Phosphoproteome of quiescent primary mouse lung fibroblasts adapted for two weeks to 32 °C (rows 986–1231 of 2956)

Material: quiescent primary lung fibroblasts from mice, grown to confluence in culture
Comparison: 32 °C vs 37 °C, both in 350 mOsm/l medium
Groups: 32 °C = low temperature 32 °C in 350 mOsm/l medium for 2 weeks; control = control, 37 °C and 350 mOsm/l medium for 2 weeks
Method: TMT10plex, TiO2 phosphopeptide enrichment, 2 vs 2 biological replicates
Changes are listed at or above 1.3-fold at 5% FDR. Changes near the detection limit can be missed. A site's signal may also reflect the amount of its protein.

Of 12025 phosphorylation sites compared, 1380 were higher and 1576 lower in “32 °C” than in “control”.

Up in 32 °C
Dapk2 S349, Death-associated protein kinase 2 [Q8VDF3]	1.7-fold, 2/2 agree, q=0.01
Anks3 S2 and/or S5 and/or S9, Ankyrin repeat and SAM domain-containing protein 3 [Q9CZK6]	1.7-fold, 2/2 agree, q=0.03
Tbc1d2b S951 and/or T965, TBC1 domain family member 2B [Q3U0J8]	1.7-fold, 2/2 agree, q=0.01
Golim4 T603, Golgi integral membrane protein 4 [Q8BXA1]	1.7-fold, 2/2 agree, q=0.05
Tnip1 S73, TNFAIP3-interacting protein 1 [Q9WUU8]	1.7-fold, 2/2 agree, q=0.01
Pawr S155, PRKC apoptosis WT1 regulator protein [Q925B0]	1.7-fold, 2/2 agree, q=0.01
Ahnak T5567, AHNAK nucleoprotein [E9Q616]	1.7-fold, 2/2 agree, q=0.04
Gtf2f1 S433, General transcription factor IIF subunit 1 [Q3THK3]	1.7-fold, 2/2 agree, q=0.01
Ap3d1 S784, AP-3 complex subunit delta-1 [O54774]	1.7-fold, 2/2 agree, q=0.01
Ankrd50 S1098, Ankyrin repeat domain 50 [F7BE84]	1.7-fold, 2/2 agree, q=0.03
Mark4 S26, MAP/microtubule affinity-regulating kinase 4 [Q8CIP4]	1.7-fold, 2/2 agree, q=0.02
Dbn1 S387, Drebrin [Q9QXS6]	1.7-fold, 2/2 agree, q=0.009
Il16 S680 and/or S686, Pro-interleukin-16 [O54824]	1.7-fold, 2/2 agree, q=0.02
Flnc S1528, Filamin-C [Q8VHX6]	1.7-fold, 2/2 agree, q=0.02
Lrba S1000, Lipopolysaccharide-responsive and beige-like anchor protein [Q9ESE1]	1.7-fold, 2/2 agree, q=0.03
Mtcl1 S43, Microtubule cross-linking factor 1 [Q3UHU5]	1.6-fold, 2/2 agree, q=0.05
Scap S837, Sterol regulatory element-binding protein cleavage-activating protein [Q6GQT6]	1.6-fold, 2/2 agree, q=0.01
Dcaf8 S124, DDB1- and CUL4-associated factor 8 [Q8N7N5]	1.6-fold, 2/2 agree, q=0.01
Bag3 S274, BAG family molecular chaperone regulator 3 [Q9JLV1]	1.6-fold, 2/2 agree, q=0.01
Chd3 S1651, Chromodomain helicase DNA binding protein 3 [E9Q614]	1.6-fold, 2/2 agree, q=0.01
Plcl1 S78, Inactive phospholipase C-like protein 1 [Q3USB7]	1.6-fold, 2/2 agree, q=0.01
Ppig S254 and/or S255 and/or S257, Peptidyl-prolyl cis-trans isomerase G [A2AR02]	1.6-fold, 2/2 agree, q=0.03
Rapgef3 T380, Rap guanine nucleotide exchange factor 3 [Q8VCC8]	1.6-fold, 2/2 agree, q=0.05
Ift46 S5 and/or S6, Intraflagellar transport protein 46 homolog [Q9DB07]	1.6-fold, 2/2 agree, q=0.01
Ddx20 S496, Probable ATP-dependent RNA helicase DDX20 [Q9JJY4]	1.6-fold, 2/2 agree, q=0.03
Tspyl4 S116, Testis-specific Y-encoded-like protein 4 [Q8VD63]	1.6-fold, 2/2 agree, q=0.02
Dbn1 S385, Drebrin [Q9QXS6]	1.6-fold, 2/2 agree, q=0.01
Lsp1 S179, Lymphocyte-specific protein 1 [P19973]	1.6-fold, 2/2 agree, q=0.01
Nfib S284 and/or S295, Nuclear factor 1 [P97863]	1.6-fold, 2/2 agree, q=0.01
Hexb S357, Beta-hexosaminidase [P20060]	1.6-fold, 2/2 agree, q=0.05
Hivep2 S1921, Transcription factor HIVEP2 [Q3UHF7]	1.6-fold, 2/2 agree, q=0.04
Dnajc14 S97, DnaJ homolog subfamily C member 14 [Q921R4]	1.6-fold, 2/2 agree, q=0.02
Mkl1 S355, MKL/myocardin-like protein 1 [Q3U1I6]	1.6-fold, 2/2 agree, q=0.02
Thumpd2 S172, U6 snRNA (guanine-N(2))-methyltransferase THUMPD2 [Q9CZB3]	1.6-fold, 2/2 agree, q=0.01
Shkbp1 S646, SH3KBP1-binding protein 1 [Q6P7W2]	1.6-fold, 2/2 agree, q=0.02
Dcaf8 S123, DDB1- and CUL4-associated factor 8 [Q8N7N5]	1.6-fold, 2/2 agree, q=0.01
Arhgef26 S123, Rho guanine nucleotide exchange factor 26 [D3YYY8]	1.6-fold, 2/2 agree, q=0.02
Slc38a10 S608, Putative sodium-coupled neutral amino acid transporter 10 [Q5I012]	1.6-fold, 2/2 agree, q=0.05
Ddit3 S81, DNA damage-inducible transcript 3 protein [D3YX14]	1.6-fold, 2/2 agree, q=0.04
Fam83h S948, Protein FAM83H [Q148V8]	1.6-fold, 2/2 agree, q=0.01
Lmo7 S453, Lmo7 protein [B7ZN52]	1.6-fold, 2/2 agree, q=0.01
Irak3 S480, Interleukin-1 receptor-associated kinase 3 [Q8K4B2]	1.6-fold, 2/2 agree, q=0.01
Mycbp2 S181 and/or S183, E3 ubiquitin-protein ligase MYCBP2 [Q7TPH6]	1.6-fold, 2/2 agree, q=0.03
Nfic S339, Nuclear factor 1 [P70255]	1.6-fold, 2/2 agree, q=0.01
Kif13a S636, Kinesin-like protein KIF13A [Q9EQW7]	1.6-fold, 2/2 agree, q=0.02
Sh3bp2 S442, SH3 domain-binding protein 2 [Q06649]	1.6-fold, 2/2 agree, q=0.03
Kank1 S323, KN motif and ankyrin repeat domains 1 [E9Q238]	1.6-fold, 2/2 agree, q=0.02
Iws1 S248 and/or S261, Protein IWS1 homolog [Q8C1D8]	1.6-fold, 2/2 agree, q=0.02
Myo9b S1647, Unconventional myosin-IXb [Q9QY06]	1.6-fold, 2/2 agree, q=0.04
Plekhm3 S132, Pleckstrin homology domain-containing family M member 3 [Q8BM47]	1.6-fold, 2/2 agree, q=0.01
Ythdc1 S274, YTH domain-containing protein 1 [E9Q5K9]	1.6-fold, 2/2 agree, q=0.02
Plxna4 S1629, Plexin-A4 [Q80UG2]	1.6-fold, 2/2 agree, q=0.02
Ahnak S5510, AHNAK nucleoprotein [E9Q616]	1.6-fold, 2/2 agree, q=0.03
Tango6 T786, Transport and Golgi organization protein 6 homolog [Q8C3S2]	1.6-fold, 2/2 agree, q=0.01
Map1a S898, Microtubule-associated protein 1A [Q9QYR6]	1.6-fold, 2/2 agree, q=0.01
Ptpn2 S52, Tyrosine-protein phosphatase non-receptor type 2 [Q06180]	1.6-fold, 2/2 agree, q=0.03
Pard3b S346, Partitioning defective 3 homolog B [Q9CSB4]	1.6-fold, 2/2 agree, q=0.03
Rtkn S115, Rhotekin [Q8C6B2]	1.6-fold, 2/2 agree, q=0.04
Adcy5 S156, Adenylate cyclase type 5 [P84309]	1.6-fold, 2/2 agree, q=0.02
Rapgef3 S531, Rap guanine nucleotide exchange factor 3 [Q8VCC8]	1.6-fold, 2/2 agree, q=0.02
Dusp7 S372, Dual specificity protein phosphatase 7 [Q91Z46]	1.6-fold, 2/2 agree, q=0.01
Hivep1 S1721, Zinc finger protein 40 [Q03172]	1.6-fold, 2/2 agree, q=0.02
Ltbp2 S491, Latent-transforming growth factor beta-binding protein 2 [O08999]	1.6-fold, 2/2 agree, q=0.02
Ncor2 S1309, Nuclear receptor corepressor 2 [Q9WU42]	1.6-fold, 2/2 agree, q=0.02
Fbln2 S574, Fibulin-2 [P37889]	1.6-fold, 2/2 agree, q=0.01
Tceal3 S120, Transcription elongation factor A protein-like 3 [Q8R0A5]	1.6-fold, 2/2 agree, q=0.02
Eif3b S120, Eukaryotic translation initiation factor 3 subunit B [Q8JZQ9]	1.6-fold, 2/2 agree, q=0.01
Dph1 S418, 2-(3-amino-3-carboxypropyl)histidine synthase subunit 1 [Q5NCQ5]	1.6-fold, 2/2 agree, q=0.05
Arhgef2 T944, Rho guanine nucleotide exchange factor 2 [Q60875]	1.6-fold, 2/2 agree, q=0.01
Rbms3 S41, RNA-binding motif, single-stranded-interacting protein 3 [Q8BWL5]	1.6-fold, 2/2 agree, q=0.02
Kif3a S689, Kinesin-like protein [P28741]	1.6-fold, 2/2 agree, q=0.01
Slc26a6 S43, Solute carrier family 26 member 6 [A0A087WSC0]	1.6-fold, 2/2 agree, q=0.03
Fndc3b S208, Fibronectin type III domain-containing protein 3B [Q6NWW9]	1.6-fold, 2/2 agree, q=0.02
Dbn1 T379, Drebrin [Q9QXS6]	1.6-fold, 2/2 agree, q=0.01
Chd4 S96, Chromodomain-helicase-DNA-binding protein 4 [Q6PDQ2]	1.6-fold, 2/2 agree, q=0.01
Map1a S2226, Microtubule-associated protein 1A [Q9QYR6]	1.6-fold, 2/2 agree, q=0.02
Nos1ap S190, Carboxyl-terminal PDZ ligand of neuronal nitric oxide synthase protein [Q9D3A8]	1.6-fold, 2/2 agree, q=0.04
Ifih1 S645, Interferon-induced helicase C domain-containing protein 1 [Q8R5F7]	1.6-fold, 2/2 agree, q=0.01
mKIAA1017 S465, Hermansky-Pudlak syndrome 5 protein homolog [Q6ZQ01]	1.6-fold, 2/2 agree, q=0.04
Tgoln2 S240, Trans-Golgi network integral membrane protein 2 [Q62314]	1.6-fold, 2/2 agree, q=0.03
Klc3 S167, Kinesin light chain 3 [Q91W40]	1.6-fold, 2/2 agree, q=0.01
Arhgef2 S959, Rho guanine nucleotide exchange factor 2 [Q60875]	1.6-fold, 2/2 agree, q=0.01
Osbpl8 S807, Oxysterol-binding protein [B9EJ86]	1.6-fold, 2/2 agree, q=0.03
Nfic S333, Nuclear factor 1 [P70255]	1.6-fold, 2/2 agree, q=0.01
Cdh11 S714, Cadherin-11 [P55288]	1.6-fold, 2/2 agree, q=0.01
Accs S490, 1-aminocyclopropane-1-carboxylate synthase-like protein 1 [A2AIG8]	1.6-fold, 2/2 agree, q=0.04
Xrcc1 S467 and/or T469, DNA repair protein XRCC1 [Q60596]	1.6-fold, 2/2 agree, q=0.01
Son S2031, Protein SON [Q9QX47]	1.6-fold, 2/2 agree, q=0.01
Smg1 S3567 and/or T3570, Serine/threonine-protein kinase SMG1 [Q8BKX6]	1.6-fold, 2/2 agree, q=0.01
Sh3bp5l S49, SH3 domain-binding protein 5-like [Q99LH9]	1.6-fold, 2/2 agree, q=0.03
Specc1l S948 and/or S949, Cytospin-A [Q2KN98]	1.6-fold, 2/2 agree, q=0.01
Fam98c S129, Family with sequence similarity 98, member C [E9PYD1]	1.6-fold, 2/2 agree, q=0.01
Pacsin3 S354, Protein kinase C and casein kinase II substrate protein 3 [Q99JB8]	1.6-fold, 2/2 agree, q=0.02
Sulf2 S843, Extracellular sulfatase Sulf-2 [Q8CFG0]	1.6-fold, 2/2 agree, q=0.02
Akap12 S350, A-kinase anchor protein 12 [Q9WTQ5]	1.6-fold, 2/2 agree, q=0.01
Naca S765, Nascent polypeptide-associated complex subunit alpha, muscle-specific form [P70670]	1.6-fold, 2/2 agree, q=0.02
Ndrg1 T375, Protein NDRG1 [Q62433]	1.6-fold, 2/2 agree, q=0.01
Lsp1 T166, Lymphocyte-specific protein 1 [P19973]	1.6-fold, 2/2 agree, q=0.01
Cic S1343, Protein capicua homolog [Q924A2]	1.6-fold, 2/2 agree, q=0.02
Akap13 S2531, A-kinase anchor protein 13 [E9Q394]	1.6-fold, 2/2 agree, q=0.03
Txlna S522, Alpha-taxilin [Q6PAM1]	1.6-fold, 2/2 agree, q=0.02
Usp9x S1593, Ubiquitin carboxyl-terminal hydrolase [P70398]	1.6-fold, 2/2 agree, q=0.02
Ybx3 S328, Y-box-binding protein 3 [Q9JKB3]	1.6-fold, 2/2 agree, q=0.01
Lrrfip1 S614, Leucine-rich repeat flightless-interacting protein 1 [Q3UZ39]	1.6-fold, 2/2 agree, q=0.02
Gm7694 S247, Predicted gene 7694 [J3QNH8]	1.6-fold, 2/2 agree, q=0.02
Svil S1278, Supervillin [Q8K4L3]	1.6-fold, 2/2 agree, q=0.01
Prrc2a S759, Protein PRRC2A [Q7TSC1]	1.6-fold, 2/2 agree, q=0.02
Aldh1a1 T267, Aldehyde dehydrogenase 1A1 [P24549]	1.6-fold, 2/2 agree, q=0.01
Exosc2 S124, Exosome complex component RRP4 [Q8VBV3]	1.6-fold, 2/2 agree, q=0.03
Pitpnm1 S593, Membrane-associated phosphatidylinositol transfer protein 1 [O35954]	1.6-fold, 2/2 agree, q=0.01
Luc7l2 S384, Putative RNA-binding protein Luc7-like 2 [Q7TNC4]	1.6-fold, 2/2 agree, q=0.02
Ncor2 S2215, Nuclear receptor corepressor 2 [Q9WU42]	1.6-fold, 2/2 agree, q=0.02
Son S2027, Protein SON [Q9QX47]	1.6-fold, 2/2 agree, q=0.01
Ppfibp2 S386, Liprin-beta-2 [O35711]	1.6-fold, 2/2 agree, q=0.01
Fmnl3 S174, Formin-like protein 3 [Q6ZPF4]	1.6-fold, 2/2 agree, q=0.01
Pten S385, Phosphatidylinositol 3,4,5-trisphosphate 3-phosphatase and dual-specificity protein phosphatase PTEN [O08586]	1.6-fold, 2/2 agree, q=0.01
Crebbp S2064, CREB-binding protein [P45481]	1.6-fold, 2/2 agree, q=0.03
Micall2 S125, MICAL-like protein 2 [Q3TN34]	1.6-fold, 2/2 agree, q=0.05
Strn4 S276, Striatin-4 [P58404]	1.6-fold, 2/2 agree, q=0.03
Tjp2 S1136, Tight junction protein ZO-2 [Q9Z0U1]	1.6-fold, 2/2 agree, q=0.01
Ankrd50 S1101, Ankyrin repeat domain 50 [F7BE84]	1.6-fold, 2/2 agree, q=0.02
Msi2 S6, RNA-binding protein Musashi homolog 2 [Q920Q6]	1.6-fold, 2/2 agree, q=0.03
Pdlim7 T96, PDZ and LIM domain protein 7 [Q3TJD7]	1.6-fold, 2/2 agree, q=0.01

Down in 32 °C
Mmtag2 S219, Multiple myeloma tumor-associated protein 2 homolog [Q99LX5]	1.9-fold, 2/2 agree, q=0.02
Chchd3 S58, MICOS complex subunit Mic19 [Q9CRB9]	1.9-fold, 2/2 agree, q=0.03
Mtfr1l S220, Mitochondrial fission regulator 1-like [Q9CWE0]	1.9-fold, 2/2 agree, q=0.008
Nolc1 T600, Nucleolar and coiled-body phosphoprotein 1 [E9Q5C9]	1.9-fold, 2/2 agree, q=0.01
Tagln2 S163, Transgelin-2 [Q9WVA4]	1.9-fold, 2/2 agree, q=0.008
Vcl S721, Vinculin [Q64727]	1.9-fold, 2/2 agree, q=0.02
Stxbp5 S903, Syntaxin-binding protein 5 [Q8K400]	1.9-fold, 2/2 agree, q=0.01
Prrc2c S501, Protein PRRC2C [Q3TLH4]	1.9-fold, 2/2 agree, q=0.01
Rassf1 S184, Ras association domain-containing protein 1 [Q99MK9]	1.9-fold, 2/2 agree, q=0.01
Itpr1 S1765, Inositol 1,4,5-trisphosphate-gated calcium channel ITPR1 [P11881]	1.9-fold, 2/2 agree, q=0.04
Vim S412, Vimentin [P20152]	1.9-fold, 2/2 agree, q=0.02
Iws1 T672, Protein IWS1 homolog [Q8C1D8]	1.9-fold, 2/2 agree, q=0.04
Parva S14, Alpha-parvin [Q9EPC1]	1.9-fold, 2/2 agree, q=0.02
Larp4b S721, La-related protein 4B [Q6A0A2]	1.9-fold, 2/2 agree, q=0.03
Zfyve16 S927, Zinc finger FYVE domain-containing protein 16 [Q80U44]	1.9-fold, 2/2 agree, q=0.01
Mapk3 Y205, Mitogen-activated protein kinase 3 [Q63844]	1.9-fold, 2/2 agree, q=0.008
Phc3 S840, Polyhomeotic-like protein 3 [Q8CHP6]	1.9-fold, 2/2 agree, q=0.05
Ahnak S4879, AHNAK nucleoprotein [E9Q616]	1.9-fold, 2/2 agree, q=0.02
Gigyf1 S157, GRB10-interacting GYF protein 1 [Q99MR1]	1.9-fold, 2/2 agree, q=0.04
Larp7 T335, La-related protein 7 [Q05CL8]	1.9-fold, 2/2 agree, q=0.03
Srsf3 S108, Serine/arginine-rich splicing factor 3 [P84104]	1.9-fold, 2/2 agree, q=0.02
Mllt4 S557, Afadin [E9Q9C3]	1.9-fold, 2/2 agree, q=0.01
Matr3 S9, Matrin-3 [Q8K310]	1.9-fold, 2/2 agree, q=0.01
Triobp S1101, TRIO and F-actin-binding protein [Q99KW3]	1.9-fold, 2/2 agree, q=0.04
Ssh3 S38, Protein phosphatase Slingshot homolog 3 [Q8K330]	1.9-fold, 2/2 agree, q=0.02
Ifi202 S151, Interferon-activable protein 202 [Q9R002]	1.9-fold, 2/2 agree, q=0.03
Snrnp70 S211, U1 small nuclear ribonucleoprotein 70 kDa [Q62376]	1.9-fold, 2/2 agree, q=0.03
Pom121 S116, Nuclear envelope pore membrane protein POM 121 [Q8K3Z9]	1.9-fold, 2/2 agree, q=0.008
Syvn1 S608, E3 ubiquitin-protein ligase synoviolin [Q9DBY1]	1.9-fold, 2/2 agree, q=0.04
Cdc42ep1 S332, Cdc42 effector protein 1 [Q91W92]	1.9-fold, 2/2 agree, q=0.04
Herc1 S1491, HECT-type E3 ubiquitin transferase [E9PZP8]	1.9-fold, 2/2 agree, q=0.02
Champ1 S265, Chromosome alignment-maintaining phosphoprotein 1 [A0A140T8S5]	1.9-fold, 2/2 agree, q=0.05
Llgl1 S658, Lethal(2) giant larvae protein homolog 1 [Q80Y17]	1.9-fold, 2/2 agree, q=0.02
Cfl2 S3, Cofilin-2 [P45591]	1.9-fold, 2/2 agree, q=0.01
Rps2 S264, 40S ribosomal protein S2 [P25444]	1.9-fold, 2/2 agree, q=0.008
Sipa1l1 S1528, Signal-induced proliferation-associated 1-like protein 1 [Q8C0T5]	1.9-fold, 2/2 agree, q=0.01
Rpl27a S68, Large ribosomal subunit protein uL15 [P14115]	1.9-fold, 2/2 agree, q=0.05
Spp1 S231, Osteopontin [P10923]	1.9-fold, 2/2 agree, q=0.007
Tpm1 S215, Tropomyosin alpha-1 chain [P58771]	1.9-fold, 2/2 agree, q=0.05
Mybbp1a S6, Myb-binding protein 1A [Q7TPV4]	1.9-fold, 2/2 agree, q=0.01
Pebp1 S185, Phosphatidylethanolamine-binding protein 1 [P70296]	1.9-fold, 2/2 agree, q=0.02
Chd8 S2040, Chromodomain-helicase-DNA-binding protein 8 [Q09XV5]	1.9-fold, 2/2 agree, q=0.01
Ctnnd1 S4, Catenin delta-1 [P30999]	1.9-fold, 2/2 agree, q=0.04
Marcksl1 T148, MARCKS-related protein [P28667]	1.9-fold, 2/2 agree, q=0.008
Srrm1 S461, Serine/arginine repetitive matrix protein 1 [Q52KI8]	1.9-fold, 2/2 agree, q=0.02
Hnrnpa3 S116, Heterogeneous nuclear ribonucleoprotein A3 [Q8BG05]	1.9-fold, 2/2 agree, q=0.02
Pdia6 S428, Protein disulfide-isomerase A6 [Q922R8]	1.9-fold, 2/2 agree, q=0.008
Camk2d S333, Calcium/calmodulin-dependent protein kinase type II subunit delta [Q6PHZ2]	1.9-fold, 2/2 agree, q=0.02
Sipa1l1 S1507, Signal-induced proliferation-associated 1-like protein 1 [Q8C0T5]	1.9-fold, 2/2 agree, q=0.02
Map1a S611, Microtubule-associated protein 1A [Q9QYR6]	1.9-fold, 2/2 agree, q=0.03
Irs2 T571, Insulin receptor substrate 2 [P81122]	1.9-fold, 2/2 agree, q=0.02
Mast4 S1776, Microtubule-associated serine/threonine-protein kinase 4 [Q811L6]	1.9-fold, 2/2 agree, q=0.008
Itgb1 T789, Integrin beta-1 [P09055]	1.9-fold, 2/2 agree, q=0.02
Raph1 S197, Ras association (RalGDS/AF-6) and pleckstrin homology domains 1 [F2Z3U3]	1.9-fold, 2/2 agree, q=0.04
Lnpk S404, Endoplasmic reticulum junction formation protein lunapark [Q7TQ95]	1.9-fold, 2/2 agree, q=0.04
Scel S287, Sciellin [Q9EQG3]	1.9-fold, 2/2 agree, q=0.008
Prkcd S643, Protein kinase C delta type [P28867]	1.9-fold, 2/2 agree, q=0.01
Npm1 S252, Nucleophosmin [Q61937]	1.9-fold, 2/2 agree, q=0.05
Kmt2d S1263, Histone-lysine N-methyltransferase [Q6PDK2]	1.9-fold, 2/2 agree, q=0.02
Zc3h18 S847, Zinc finger CCCH domain-containing protein 18 [Q0P678]	1.9-fold, 2/2 agree, q=0.02
Tjp2 S982, Tight junction protein ZO-2 [Q9Z0U1]	1.9-fold, 2/2 agree, q=0.02
Map1a T2182, Microtubule-associated protein 1A [Q9QYR6]	1.9-fold, 2/2 agree, q=0.01
Srrm1 S609 and/or S611, Serine/arginine repetitive matrix protein 1 [Q52KI8]	1.9-fold, 2/2 agree, q=0.04
Map7d1 S454, MAP7 domain-containing protein 1 [A2AJI0]	1.9-fold, 2/2 agree, q=0.02
Znrf2 S75, E3 ubiquitin-protein ligase ZNRF2 [Q71FD5]	1.9-fold, 2/2 agree, q=0.01
Pdlim5 S228, PDZ and LIM domain protein 5 [Q8CI51]	1.9-fold, 2/2 agree, q=0.05
Ubr3 S1055, E3 ubiquitin-protein ligase UBR3 [Q5U430]	1.9-fold, 2/2 agree, q=0.03
Fn1 S285, Fibronectin [P11276]	1.9-fold, 2/2 agree, q=0.02
Zc3h11a S289, Zinc finger CCCH domain-containing protein 11A [Q6NZF1]	1.9-fold, 2/2 agree, q=0.02
Serbp1 S63, SERPINE1 mRNA-binding protein 1 [Q9CY58]	1.9-fold, 2/2 agree, q=0.02
Rnmt S100, mRNA cap guanine-N(7) methyltransferase [Q9D0L8]	1.9-fold, 2/2 agree, q=0.01
Ncl S403, Nucleolin [P09405]	1.9-fold, 2/2 agree, q=0.03
Add1 S586, Alpha-adducin [Q9QYC0]	1.9-fold, 2/2 agree, q=0.03
Acad9 S478, Complex I assembly factor ACAD9, mitochondrial [Q8JZN5]	1.8-fold, 2/2 agree, q=0.02
Ei24 S326 and/or S330, Etoposide-induced protein 2.4 [Q61070]	1.8-fold, 2/2 agree, q=0.02
Spen S1283 and/or S1293, Msx2-interacting protein [Q62504]	1.8-fold, 2/2 agree, q=0.02
Edc4 S892, Enhancer of mRNA-decapping protein 4 [Q3UJB9]	1.8-fold, 2/2 agree, q=0.04
Tmem221 S190, Transmembrane protein 221 [Q8K071]	1.8-fold, 2/2 agree, q=0.02
Cfl1 S41, Cofilin-1 [P18760]	1.8-fold, 2/2 agree, q=0.03
Smg6 S331, Telomerase-binding protein EST1A [P61406]	1.8-fold, 2/2 agree, q=0.01
Fam207a S38, Protein FAM207A [Q8C660]	1.8-fold, 2/2 agree, q=0.008
Mllt4 S1802, Afadin [E9Q9C3]	1.8-fold, 2/2 agree, q=0.02
Nes S623, Nestin [Q6P5H2]	1.8-fold, 2/2 agree, q=0.01
Lnpk S411, Endoplasmic reticulum junction formation protein lunapark [Q7TQ95]	1.8-fold, 2/2 agree, q=0.009
Raph1 S1011, Ras association (RalGDS/AF-6) and pleckstrin homology domains 1 [F2Z3U3]	1.8-fold, 2/2 agree, q=0.03
Ubr4 S362, E3 ubiquitin-protein ligase UBR4 [A2AN08]	1.8-fold, 2/2 agree, q=0.02
Epb4.1l1 S498, Band 4.1-like protein 1 [A2AUK8]	1.8-fold, 2/2 agree, q=0.04
Ddx51 S77, ATP-dependent RNA helicase DDX51 [Q6P9R1]	1.8-fold, 2/2 agree, q=0.02
Dpysl3 S472, Dihydropyrimidinase-related protein 3 [Q62188]	1.8-fold, 2/2 agree, q=0.01
Pdlim5 S111, PDZ and LIM domain protein 5 [Q8CI51]	1.8-fold, 2/2 agree, q=0.04
Myef2 S511, Myelin expression factor 2 [Q8C854]	1.8-fold, 2/2 agree, q=0.02
Daxx S515 and/or T523, Death domain-associated protein 6 [O35613]	1.8-fold, 2/2 agree, q=0.009
Cdc42ep3 S134, Cdc42 effector protein 3 [Q9CQC5]	1.8-fold, 2/2 agree, q=0.01
Ssb S92, Lupus La protein homolog [P32067]	1.8-fold, 2/2 agree, q=0.03
Wdr44 S50, WD repeat-containing protein 44 [Q6NVE8]	1.8-fold, 2/2 agree, q=0.009
Vezt S667, Vezatin [Q3ZK22]	1.8-fold, 2/2 agree, q=0.01
Nes S169, Nestin [Q6P5H2]	1.8-fold, 2/2 agree, q=0.01
Raly S270, RNA-binding protein Raly [Q64012]	1.8-fold, 2/2 agree, q=0.01
Nup62 S412, Nuclear pore glycoprotein p62 [Q63850]	1.8-fold, 2/2 agree, q=0.009
Ajuba S272, LIM domain-containing protein ajuba [Q91XC0]	1.8-fold, 2/2 agree, q=0.04
Vdac2 S116, Non-selective voltage-gated ion channel VDAC2 [Q60930]	1.8-fold, 2/2 agree, q=0.02
Acin1 S838, Apoptotic chromatin condensation inducer in the nucleus [Q9JIX8]	1.8-fold, 2/2 agree, q=0.02
EG433182 S427, Alpha-enolase [Q5FW97]	1.8-fold, 2/2 agree, q=0.02
Parp1 S781, Poly [ADP-ribose] polymerase [P11103]	1.8-fold, 2/2 agree, q=0.008
Pag1 S293, Phosphoprotein associated with glycosphingolipid-enriched microdomains 1 [Q3U1F9]	1.8-fold, 2/2 agree, q=0.02
Top1 S396, DNA topoisomerase 1 [Q04750]	1.8-fold, 2/2 agree, q=0.02
Gnas S352, Guanine nucleotide-binding protein G(s) subunit alpha isoforms short [P63094]	1.8-fold, 2/2 agree, q=0.02
Chd1 S1619, Chromodomain-helicase-DNA-binding protein 1 [P40201]	1.8-fold, 2/2 agree, q=0.01
Rai14 S296, Ankycorbin [Q9EP71]	1.8-fold, 2/2 agree, q=0.02
Ppp2r5a S41, Serine/threonine-protein phosphatase 2A 56 kDa regulatory subunit alpha isoform [Q6PD03]	1.8-fold, 2/2 agree, q=0.05
Srrm2 S1592, Serine/arginine repetitive matrix protein 2 [Q8BTI8]	1.8-fold, 2/2 agree, q=0.03
Nifk S205, MKI67 FHA domain-interacting nucleolar phosphoprotein [Q91VE6]	1.8-fold, 2/2 agree, q=0.02
Tpi1 S223, Triosephosphate isomerase [P17751]	1.8-fold, 2/2 agree, q=0.04
Sipa1l1 S208, Signal-induced proliferation-associated 1-like protein 1 [Q8C0T5]	1.8-fold, 2/2 agree, q=0.02
Fam162a S132, Protein FAM162A [Q9D6U8]	1.8-fold, 2/2 agree, q=0.01
Tpd52 S170, Tumor protein D52 [Q62393]	1.8-fold, 2/2 agree, q=0.02
Canx T561, Calnexin [P35564]	1.8-fold, 2/2 agree, q=0.04
Lmnb1 S392, Lamin-B1 [P14733]	1.8-fold, 2/2 agree, q=0.01
Usp53 S490, Ubiquitin carboxyl-terminal hydrolase 53 [P15975]	1.8-fold, 2/2 agree, q=0.01
Plekha2 S314, Pleckstrin homology domain-containing family A member 2 [Q9ERS5]	1.8-fold, 2/2 agree, q=0.009
Lcp1 S5, Plastin-2 [Q61233]	1.8-fold, 2/2 agree, q=0.01
Ahnak2 T540 [E9PYB0]	1.8-fold, 2/2 agree, q=0.008
Hnrnpa2b1 S29, Heterogeneous nuclear ribonucleoproteins A2/B1 [O88569]	1.8-fold, 2/2 agree, q=0.04